Histone H4 (XENTR_v90029512mg) in Xenopus tropicalis

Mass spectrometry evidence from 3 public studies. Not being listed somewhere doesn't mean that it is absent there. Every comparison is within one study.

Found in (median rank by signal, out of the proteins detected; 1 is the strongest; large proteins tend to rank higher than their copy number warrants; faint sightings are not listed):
* toe tip  no. 7 of 2300 (1 study)
* toe tip with claw  no. 12 of 2100 (1 study)
* back skin  no. 15 of 2100 (1 study)
* embryo  no. 380 of 1900 (1 study)

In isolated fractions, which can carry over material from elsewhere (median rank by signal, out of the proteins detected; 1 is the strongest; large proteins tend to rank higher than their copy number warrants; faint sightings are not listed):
* skin, stratum corneum  no. 37 of 1200 (1 study)